MAP7D1 – MAP7 domain containing 1 in Sus scrofa [F1SV46]

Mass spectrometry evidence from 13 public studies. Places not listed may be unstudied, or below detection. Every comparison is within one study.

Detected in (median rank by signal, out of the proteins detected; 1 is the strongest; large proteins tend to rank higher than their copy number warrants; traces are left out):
pituitary gland; no. 910 of 6400 (1 study)
left ventricle; no. 1000 of 5000 (1 study)
right ventricle; no. 1200 of 5000 (1 study)
left atrium; no. 1200 of 5200 (1 study)
right atrium; no. 1400 of 5200 (1 study)
heart left ventricle; no. 1200 of 3500 (1 study)
anterior pituitary cells; no. 2000 of 6400 (1 study)
caudate nucleus; no. 1800 of 5100 (1 study)
fermented sausage (Sus scrofa with Lactococcus lactis); no. 1100 of 1900 (1 study)
cerebral cortex; no. 2000 of 4600 (1 study)
lung; no. 2000 of 4600 (1 study)
liver; no. 2700 of 5600 (1 study)
skeletal muscle; no. 2000 of 3000 (1 study)
pancreatic ductal organoids; no. 3300 of 8300 (1 study)
lung; no. 2900 of 6100 (1 study)
granulosa cells; no. 2500 of 4300 (1 study)
longissimus dorsi muscle; no. 3400 of 5100 (1 study)